**USP42 (Ubiquitin carboxyl-terminal hydrolase 42) in Homo sapiens**

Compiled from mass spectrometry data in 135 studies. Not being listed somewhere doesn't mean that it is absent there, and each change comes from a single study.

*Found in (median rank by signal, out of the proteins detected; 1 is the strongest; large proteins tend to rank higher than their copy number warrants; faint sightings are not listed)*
- LP-1 cells | rank 1900 of 8100 (1 study)
- 1321N1 cells | rank 2500 of 11000 (1 study)
- SCaBER cells | rank 2000 of 5400 (1 study)
- skeletal muscle | rank 2100 of 5100 (1 study)
- LGG275 astrocytoma cells | rank 2200 of 5300 (1 study)
- KBM-7 cells | rank 2800 of 7500 (1 study)
- U937 cells | rank 2900 of 7300 (1 study)
- OPM-2 cells | rank 3200 of 8100 (1 study)
- KM12 cells | rank 3000 of 6700 (1 study)
- THP-1 cells | rank 2600 of 4400 (3 studies, 1600 to 2900)
- A673 cells | rank 3200 of 6300 (1 study)
- U2OS cells | rank 3500 of 7500 (6 studies, 2300 to 6100)
- CD4+ T cells | rank 3800 of 7700 (1 study)
- Flp-In T-REx 293 cells | rank 3900 of 8300 (1 study)
- HT-1080 cells | rank 3900 of 8200 (1 study)
- fibroblasts (Homo sapiens with Human betaherpesvirus 5) | rank 3600 of 6900 (1 study)
- MelJuSo cells | rank 3700 of 6700 (1 study)
- iPSC-derived retinal pigment epithelium | rank 4000 of 7600 (1 study)
- NALM-6 cells | rank 4200 of 8100 (1 study)
- induced pluripotent stem cells | rank 4100 of 8000 (6 studies, 3800 to 5600)
- colorectal cancer organoids | rank 3700 of 6200 (1 study)
- JJN-3 cells | rank 4400 of 8400 (1 study)
- K562 cells | rank 4200 of 7600 (6 studies, 1700 to 5500)
- BT-20 cells | rank 4300 of 8100 (1 study)
- A549 cells (Homo sapiens with Influenza A virus) | rank 4500 of 8600 (1 study)
- RC-K8 cells | rank 4400 of 7800 (1 study)
- PC-3 cells | rank 4700 of 9000 (1 study)
- iPSC-derived midbrain progenitor cells | rank 4100 of 6700 (1 study)
- HAP1 cells | rank 4300 of 7200 (3 studies, 4300 to 5600)
- embryonic stem cells | rank 4200 of 6900 (1 study)
- SUM159PT cells | rank 4200 of 6800 (2 studies, 3600 to 4800)
- KYSE-270 cells | rank 4700 of 8300 (1 study)
- D283 Med cells | rank 5100 of 9600 (1 study)
- mesenchymal stem cells | rank 4300 of 6800 (1 study)
- iPSC-derived neural cells | rank 4800 of 8300 (1 study)
- SH-SY5Y cells | rank 5100 of 9400 (5 studies, 3400 to 6500)
- HepG2 cells | rank 4900 of 8200 (1 study)
- HaCaT cells (Homo sapiens with Human alphaherpesvirus 1) | rank 4400 of 6600 (1 study)
- HEK293 cells | rank 5100 of 8800 (6 studies, 3800 to 6000)
- embryoid bodies | rank 5400 of 9500 (1 study)
- iPSC-derived cardiomyocytes | rank 5800 of 11000 (1 study)
- Mast97 cells | rank 5200 of 8700 (1 study)
- HaCaT cells | rank 4500 of 6600 (1 study)
- MAST109 cells | rank 5300 of 8700 (1 study)
- NCI-H929 cells | rank 5300 of 8500 (1 study)
- HCT116 cells | rank 6000 of 11000 (1 study)
- KCNR cells | rank 5500 of 8700 (1 study)
- T-ALL cells | rank 5100 of 7500 (1 study)
- MM.1S cells | rank 5200 of 7600 (2 studies, 4800 to 5600)
- SNU-C5 cells | rank 5300 of 8000 (1 study)
- SNU-C5 cells (Homo sapiens with Escherichia coli) | rank 5700 of 9100 (1 study)
- MCF7 cells | rank 5500 of 8600 (3 studies, 5500 to 5600)
- MDA-MB-468 cells | rank 6200 of 11000 (1 study)
- OCI-Ly1 cells | rank 5300 of 7900 (1 study)
- Merkel cell carcinoma xenograft tumor (Homo sapiens with Mus musculus) | rank 6300 of 11000 (1 study)
- Jurkat cells | rank 5600 of 8400 (3 studies, 3300 to 6000)
- trophectoderm-like cells | rank 5700 of 8600 (1 study)
- HEK293T cells | rank 5500 of 8100 (7 studies, 3500 to 6200)
- prostate cancer cells | rank 6300 of 9600 (1 study)
- LS180 cells | rank 7100 of 11000 (1 study)

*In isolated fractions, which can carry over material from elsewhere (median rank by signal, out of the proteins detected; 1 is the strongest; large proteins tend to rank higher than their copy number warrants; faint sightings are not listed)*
- HEK293 cells, polysome fractions 11-20 | rank 300 of 2300 (1 study)
- foreskin fibroblasts, cytoplasm | rank 670 of 5900 (1 study)
- foreskin fibroblasts, nucleus | rank 740 of 4500 (1 study)
- Huh7 cells, nucleus | rank 1100 of 4200 (1 study)
- HEK293 cells, chromatin | rank 1300 of 4500 (1 study)

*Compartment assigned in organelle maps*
- nucleus | U2OS cells, Flp-In 293 cells, HEK293 cells, iNeurons
- nucleus, including nucleolus | HCC827 cells, MCF7 cells, NCI-H322 cells, U251 cells

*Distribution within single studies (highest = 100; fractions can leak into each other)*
- fractions of neural stem cells: nucleus 100, whole 40, cytosol 20

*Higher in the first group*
- IFN-beta deltaS13 10x vs mock, in human A549 lung epithelial cells carrying an ISG15-promoter Renilla reporter (AIR cells): 1.8-fold (n=3)
- EBV infection (2 days) vs uninfected, in primary B cells isolated from human peripheral blood and cultured: 1.8-fold (n=3)
- EBV infection (4 days) vs uninfected, in primary B cells isolated from human peripheral blood and cultured: 1.7-fold (n=3)
- EBV infection (7 days) vs uninfected, in primary B cells isolated from human peripheral blood and cultured: 1.6-fold (n=3)
- interferon gamma (600 ng/ml, 48 h) vs DMSO vehicle control, in colorectal cancer patient-derived organoid cells expanded in culture: 1.7-fold (n=3)
- IFN-γ (24 h) vs no IFN-γ, both with negative control siRNA, in human NCI-H1944 lung adenocarcinoma cells: 1.3-fold (n=3)
- IFN-γ (24 h) vs no IFN-γ, both with PTP4A1 siRNA, in human NCI-H1944 lung adenocarcinoma cells: 1.4-fold (n=3)
- 500 nM brequinar (7 days) vs DMSO, in human PaTu-8902 pancreatic cancer cells: 1.8-fold (n=3)
- 5 uM brequinar (7 days) vs DMSO, in human PaTu-8902 pancreatic cancer cells: 1.7-fold (n=3)
- signet ring carcinoma cells vs non-cancerous epithelial cells, in laser-microdissected cells from formalin-fixed prostate tissue of a patient with signet ring cell carcinoma: quantified only in signet ring cells (n=3)
- heat-inactivated MVA (12 h) vs mock-infected (12 h), in PMA-differentiated human THP-1 macrophages: 1.4-fold (n=2)

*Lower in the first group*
- PeS-9 (4 µM, 48 h) vs DMSO vehicle, in human 22Rv1 prostate cancer cells: 1.6-fold (n=3)
- cortical organoids (IDMA medium) vs undifferentiated iPSCs, in 10-week cortical organoids differentiated from human induced pluripotent stem cells vs human induced pluripotent stem cells (UCLiOO017-A-1 line): quantified only in iPSC (n=3)
- hypoxia (1% O2, 1 week) vs normoxia (21% O2), in human HEK293 wild-type cells: 1.6-fold (n=3)
- chronic heat stress 39 °C for 4 days vs 37 °C, Hsp90α knockout, in human HEK293T cells: 1.7-fold (n=3)
- chronic heat stress 39 °C for 4 days vs 37 °C, Hsp90β knockout, in human HEK293T cells: 1.8-fold (n=3)
- venetoclax-azacitidine resistant subline vs parental, in human HL-60 acute myeloid leukemia cells: 1.6-fold (n=4)
- PHD2 and GSTP1 double knockout vs control, in human HT29 colorectal cancer cells: 1.7-fold (n=3)
- serum starvation (0.01% FBS, 1 day) vs complete medium, in proliferative early-passage human IMR90 lung fibroblasts: 1.8-fold (n=3)
- Ngn2-induced neurons (18 days) vs hiPSCs, in human hiPSC-derived Ngn2-induced neurons vs human hiPSCs: 4.6-fold (n=2)
- day 1 vs day 0 of neuronal differentiation, in H9 human embryonic stem cells differentiating into induced neurons by NGN2 induction: 1.4-fold (n=2)
- day 2 vs day 0 of neuronal differentiation, in H9 human embryonic stem cells differentiating into induced neurons by NGN2 induction: 1.7-fold (n=2)
- day 4 vs day 0 of neuronal differentiation, in H9 human embryonic stem cells differentiating into induced neurons by NGN2 induction: 1.9-fold (n=2)
- day 6 vs day 0 of neuronal differentiation, in H9 human embryonic stem cells differentiating into induced neurons by NGN2 induction: 1.8-fold (n=2); this study has 3 more such comparisons
- day 7 of neuronal induction vs undifferentiated iPSCs, in human iPSC-derived cells carrying doxycycline-inducible NGN2, cultured feeder-free: 2.7-fold (n=3)
- day 14 of neuronal induction vs undifferentiated iPSCs, in human iPSC-derived cells carrying doxycycline-inducible NGN2, cultured feeder-free: 2.2-fold (n=3)
- day 17 of differentiation vs day 0, in human induced pluripotent stem cells differentiated into keratinocytes in culture: 1.5-fold (n=5)
- day 10 of neuronal differentiation vs undifferentiated iPSCs, in human KOLF2.1J iPSCs differentiated into neurons in culture: 1.8-fold (n=5)
- day 14 of neuronal differentiation vs undifferentiated iPSCs, in human KOLF2.1J iPSCs differentiated into neurons in culture: 1.9-fold (n=5)
- day 21 of neuronal differentiation vs undifferentiated iPSCs, in human KOLF2.1J iPSCs differentiated into neurons in culture: 2-fold (n=5)
- day 13 of differentiation vs day 0 iPSCs, in human Ff-I01 iPSCs differentiated into hepatocyte-like cells in 2D culture: 1.8-fold (n=3)
- day 17 of differentiation vs day 0 iPSCs, in human Ff-I01 iPSCs differentiated into hepatocyte-like cells in 2D culture: 2.1-fold (n=2)
- day 21 of differentiation vs day 0 iPSCs, in human Ff-I01 iPSCs differentiated into hepatocyte-like cells in 2D culture: 2.9-fold (n=3)
- palbociclib (7 days) vs DMSO, in serum-containing medium, in human MDA-MB-231 breast cancer cells: 1.6-fold (n=2)
- palbociclib (7 days) vs DMSO, serum-free medium for the last 24 h, in human MDA-MB-231 breast cancer cells: 1.5-fold (n=3)
- ALKAL2 with lorlatinib vs ALKAL2 alone, 24 h, in human NB1 neuroblastoma cells: 1.4-fold (n=2)
- day 59 duct-like organoids vs day 13 pancreatic progenitors, in pancreatic cells differentiated in vitro from human embryonic stem cell line HUES8: 1.5-fold (n=3)
- hypoxia vs normoxia, both at pH 6.4, in human SW1222 colorectal cancer cells: 2-fold (n=3)
- acidic pH 6.4 vs pH 7.4, both in hypoxia, in human SW1222 colorectal cancer cells: 1.6-fold (n=3)
- MVA infection with cytosine arabinoside (12 h) vs mock-infected (12 h), in PMA-differentiated human THP-1 macrophages: 1.3-fold (n=2)

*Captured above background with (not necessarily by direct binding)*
- BRD9-TurboID vs mCherry-TurboID control, in streptavidin pull-downs of biotinylated proteins from human A549 cells expressing BRD9-TurboID vs streptavidin pull-downs of biotinylated proteins from human A549 cells expressing mCherry-TurboID: 6.7-fold (n=3)
- BirA*-METTL3 (N-terminal) pull-down vs NLS-BirA*, in streptavidin BioID pull-downs from human HEK293 T-REx Flp-In cells: 2.2-fold (n=4)
- TurboID-PARP7 pull-down vs parental cells without TurboID, in streptavidin pull-downs of biotinylated proteins from human HAP1 cells: quantified only in TurboID-PARP7 (n=3)
- TurboID-UPF3B wild type vs TurboID control, in proximity-labelled proteins in human Flp-In T-REx 293 UPF3B knockout cells: quantified only in UPF3B wild type (n=3)
- full-length RNPS1-TurboID vs NLS-TurboID control, in streptavidin pull-downs of biotinylated proteins from human HEK293 Flp-In T-REx cells expressing FLAG-TurboID constructs: 2.2-fold (n=4)
- RNPS1 C-terminal deletion-TurboID vs NLS-TurboID control, in streptavidin pull-downs of biotinylated proteins from human HEK293 Flp-In T-REx cells expressing FLAG-TurboID constructs: 2.4-fold (n=4)
- RNPS1 RRM-TurboID vs NLS-TurboID control, in streptavidin pull-downs of biotinylated proteins from human HEK293 Flp-In T-REx cells expressing FLAG-TurboID constructs: 2.1-fold (n=4)
- organic solvent extraction followed by Ti4+-IMAC capture vs total cell lysate, in human 293T cells: quantified only in Ti4+-IMAC capture (n=3)
- StcE E447D pull-down vs unenriched lysate, in StcE E447D mucin pull-downs from human K562 leukemia cell lysate vs human K562 leukemia cell lysate: 12-fold (n=3)
- SRSF7-GFP pull-down vs GFP alone, both with DMSO-free untreated cells, in anti-GFP pull-downs from human MDA-MB-231 cells expressing SRSF7-GFP vs anti-GFP pull-downs from human MDA-MB-231 cells expressing GFP: quantified only in SRSF7-GFP DMSO (n=4)
- CXXC1 pull-down vs IgG control, in anti-IgG, anti-CXXC1 and anti-SETD1 immunoprecipitations from human multiple myeloma cells: 3.8-fold (n=4)
- V5-CT45 pull-down vs V5 alone, in anti-V5 pull-downs from human OVCAR5 ovarian cancer cells: 5.4-fold (n=3)
- HA-Ub-PA probe pull-down vs no-probe control, in anti-HA pull-downs from human SH-SY5Y neuroblastoma cell lysates: 5.3-fold (n=2)
- HA-Ub-PA probe pull-down vs no-probe control, in anti-HA pull-downs from human SH-SY5Y neuroblastoma cell lysates: quantified only in probe, DMSO (n=2)

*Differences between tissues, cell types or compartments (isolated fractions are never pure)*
- nuclear fraction vs cytoplasmic fraction, in Homo sapiens HEK293F cells: quantified only in nucleus input (n=4)
- nucleus vs whole cell input, in human neural stem cells: 2.5-fold higher (n=4)
- nucleus vs cytosol, in human neural stem cells: 4.9-fold higher (n=4)

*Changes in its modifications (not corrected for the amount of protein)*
- S1013 phosphorylation (Q9H9J4): vvDD-IL2 vaccinia virus infection vs mock, in human PANC-1 pancreatic carcinoma cells: 1.8-fold higher (n=4)
- S1133 phosphorylation (Q9H9J4): 4 days vs 0 min of differentiation, in human pluripotent stem cells differentiating into cerebral organoids: 1.7-fold higher (n=4)
- S1133 phosphorylation (Q9H9J4): 8 days vs 0 min of differentiation, in human pluripotent stem cells differentiating into cerebral organoids: 1.7-fold higher (n=4)
- S1133 phosphorylation (Q9H9J4): LB-100 (4 µM, 12 h) vs untreated, in human SW-480 colorectal adenocarcinoma cells: 1.8-fold lower (n=4)
- S1148 phosphorylation (Q9H9J4): 10% serum (10 min) vs untreated, in human ML-1 cells: 20-fold higher (n=4)
- S1166 phosphorylation (Q9H9J4): cisplatin for 24 h vs untreated, V5 control cells, in human OVCAR5 ovarian cancer cells: 3.9-fold lower (n=4)
- S1166 phosphorylation (Q9H9J4): vvDD-IL2 vaccinia virus infection vs mock, in human PANC-1 pancreatic carcinoma cells: 1.3-fold higher (n=4)
- S1166 phosphorylation (Q9H9J4): 1 day vs 0 min of differentiation, in human pluripotent stem cells differentiating into cerebral organoids: 1.3-fold higher (n=4)
- S1166 phosphorylation (Q9H9J4): 4 days vs 0 min of differentiation, in human pluripotent stem cells differentiating into cerebral organoids: 1.3-fold higher (n=4)
- S1166 phosphorylation (Q9H9J4): 8 days vs 0 min of differentiation, in human pluripotent stem cells differentiating into cerebral organoids: 1.3-fold higher (n=4)
- S1166 phosphorylation (Q9H9J4): LB-100 (4 µM, 12 h) vs untreated, in human SW-480 colorectal adenocarcinoma cells: 2.2-fold lower (n=4)
- S1170 phosphorylation (Q9H9J4): vvDD-IL2 vaccinia virus infection vs mock, in human PANC-1 pancreatic carcinoma cells: 1.5-fold higher (n=4)
- S1172 phosphorylation (Q9H9J4): vvDD-IL2 vaccinia virus infection vs mock, in human PANC-1 pancreatic carcinoma cells: 1.5-fold higher (n=4)
- S1219 phosphorylation (Q9H9J4): activation for 6 h vs unstimulated, in human Jurkat T cells: 2.5-fold higher (n=3)
- S1219 phosphorylation (Q9H9J4): 10% serum (10 min) vs untreated, in human ML-1 cells: 4.6-fold higher (n=4)
- S1219 phosphorylation (Q9H9J4): LB-100 (4 µM, 12 h) vs untreated, in human SW-480 colorectal adenocarcinoma cells: 1.5-fold lower (n=4)
- S1222 phosphorylation (Q9H9J4): cisplatin for 24 h vs untreated, V5 control cells, in human OVCAR5 ovarian cancer cells: 2.8-fold higher (n=4)
- S1226 phosphorylation (Q9H9J4): LB-100 (4 µM, 12 h) vs untreated, in human SW-480 colorectal adenocarcinoma cells: 1.6-fold lower (n=4)
- S1247 phosphorylation (Q9H9J4): copanlisib plus subasumstat (24 h) vs vehicle control (24 h), in human pancreatic ductal adenocarcinoma cells: 1.5-fold lower (n=3)
- S1263 phosphorylation (Q9H9J4): activation for 6 h vs unstimulated, in human Jurkat T cells: 3.4-fold lower (n=3)
- S1263 phosphorylation (Q9H9J4): activation for 18 h vs unstimulated, in human Jurkat T cells: 4.2-fold lower (n=3)
- S1263 phosphorylation (Q9H9J4): vvDD-IL2 vaccinia virus infection vs mock, in human PANC-1 pancreatic carcinoma cells: 1.6-fold higher (n=4)
- S499 phosphorylation (Q9H9J4): 10% serum (10 min) vs untreated, in human ML-1 cells: 3.4-fold higher (n=4)
- S615 phosphorylation (Q9H9J4): activation for 6 h vs unstimulated, in human Jurkat T cells: 2.8-fold higher (n=3)
- S75 phosphorylation (Q9H9J4): activation for 6 h vs unstimulated, in human Jurkat T cells: 1.9-fold higher (n=3)
- S754 phosphorylation (Q9H9J4): 10% serum (10 min) vs untreated, in human cardiac myocytes (HCM) in culture: 22-fold lower (n=4)
- S754 phosphorylation (Q9H9J4): kinase-dead DYRK1A(K188R)-SFB vs wild-type DYRK1A-SFB overexpression, in human RPE-1 retinal pigment epithelial cells: 1.6-fold lower (n=4)
- S754 phosphorylation (Q9H9J4): LB-100 (4 µM, 12 h) vs untreated, in human SW-480 colorectal adenocarcinoma cells: 1.6-fold lower (n=4)
- S856 phosphorylation (Q9H9J4): 4 days vs 0 min of differentiation, in human pluripotent stem cells differentiating into cerebral organoids: 1.8-fold higher (n=4)
- S856 phosphorylation (Q9H9J4): 8 days vs 0 min of differentiation, in human pluripotent stem cells differentiating into cerebral organoids: 1.5-fold higher (n=4)
- S936 phosphorylation (Q9H9J4): MRTX1257 (24 h) vs DMSO, in human MIA PaCa-2 pancreatic cancer cells: 1.4-fold lower (n=4)
- S936 phosphorylation (Q9H9J4): cisplatin for 24 h vs untreated, V5 control cells, in human OVCAR5 ovarian cancer cells: 2.6-fold lower (n=4)
- S936 phosphorylation (Q9H9J4): cisplatin for 24 h vs untreated, V5-CT45 cells, in human OVCAR5 ovarian cancer cells: 3-fold lower (n=4)
- Y1069 phosphotyrosine (Q9H9J4): pirtobrutinib vs DMSO in BTK L528W cells, in human TMD8 lymphoma cells expressing BTK: 2.2-fold lower (n=3)